## Arabidopsis thaliana At1g06690 (Uncharacterized oxidoreductase At1g06690, chloroplastic) [Q94A68]

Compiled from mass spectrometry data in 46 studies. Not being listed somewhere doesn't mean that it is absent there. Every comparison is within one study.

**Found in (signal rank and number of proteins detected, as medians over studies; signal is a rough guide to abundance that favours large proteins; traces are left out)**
- whole plant [rank 700 of 7500 (2 studies, 610 to 800)]
- leaf epidermis (Arabidopsis thaliana with Fusarium graminearum) [rank 840 of 3600 (1 study)]
- leaf epidermis [rank 850 of 3700 (1 study)]
- seedling (Arabidopsis thaliana with Actinacidiphila cocklensis) [rank 690 of 2400 (1 study)]
- shoot [rank 1000 of 4100 (6 studies, 300 to 1600)]
- seedling (Arabidopsis thaliana with Actinacidiphila bryophytorum) [rank 810 of 2400 (1 study)]
- leaf [rank 870 of 2500 (13 studies, middle half 590 to 1000)]
- rosette [rank 1100 of 3800 (3 studies, 850 to 1600)]
- seedling [rank 1200 of 3800 (17 studies, middle half 800 to 1400)]
- root [rank 2800 of 7600 (3 studies, 2400 to 3700)]
- seed [rank 4500 of 7800 (1 study)]

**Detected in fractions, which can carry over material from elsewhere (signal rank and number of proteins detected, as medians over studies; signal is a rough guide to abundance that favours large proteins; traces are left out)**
- shoot, thylakoids [rank 620 of 2600 (1 study)]

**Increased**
- 12 h white light vs 0 h (etiolated), in whole seedlings of Arabidopsis thaliana Col-0 grown 3 days in the dark: 2.2x (n=3)
- 24 h white light vs 0 h (etiolated), in whole seedlings of Arabidopsis thaliana Col-0 grown 3 days in the dark: 3.6x (n=3)
- 72 h white light vs 0 h (etiolated), in whole seedlings of Arabidopsis thaliana Col-0 grown 3 days in the dark: 6.6x (n=3)
- 96 h white light vs 0 h (etiolated), in whole seedlings of Arabidopsis thaliana Col-0 grown 3 days in the dark: 8.2x (n=3)
- chs5 mutant vs Col-0 wild type, both mock-inoculated, in axenic Arabidopsis thaliana seedlings grown in vitro for 24 days: 1.6x (n=3)
- var1-1 mutant vs wild type, under cold stress at 12 °C, in whole Arabidopsis thaliana plants: 2x (n=3)
- light-grown vs dark-grown, in Arabidopsis thaliana cell suspension cultures: 6.3x (n=4)

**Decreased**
- 150 mM NaCl for 2 days vs untreated, in Col-0, in seedlings of Arabidopsis thaliana Col-0: 1.7x (n=3)
- nitrogen starvation vs control with nitrogen, in Arabidopsis thaliana Col-0 plants: 2.3x (n=4)
- carbon starvation vs control with carbon, in atg5 knockout, in Arabidopsis thaliana plants: 10x (n=4)
- nitrogen starvation vs control with nitrogen, in atg5 knockout, in Arabidopsis thaliana plants: 9.2x (n=4)
- carbon starvation vs control with carbon, in atg7 knockout, in Arabidopsis thaliana plants: quantified only in atg7 control (n=4); this study has 3 more such comparisons

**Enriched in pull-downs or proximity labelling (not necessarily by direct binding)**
- SWI3D-YFP pull-down vs YFP-only control, in anti-GFP pull-downs from three-week-old Arabidopsis thaliana plants: 3.6x (n=3)